## Rmet_4196 – 2-hydroxychromene-2-carboxylate isomerase, Cupriavidus metallidurans

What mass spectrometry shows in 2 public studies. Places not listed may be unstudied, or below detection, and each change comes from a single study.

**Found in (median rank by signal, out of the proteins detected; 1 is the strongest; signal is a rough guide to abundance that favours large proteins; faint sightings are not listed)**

* cultured cells; no. 1100 of 1900 (2 studies, 1100 to 1200)

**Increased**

* Cupriavidus metallidurans CH34 cells in mineral water | copper ions (3 days) vs untreated | 3.3× (n=3)
* Cupriavidus metallidurans CH34 cells in mineral water | copper ions (4 days) vs untreated | 4.8× (n=3)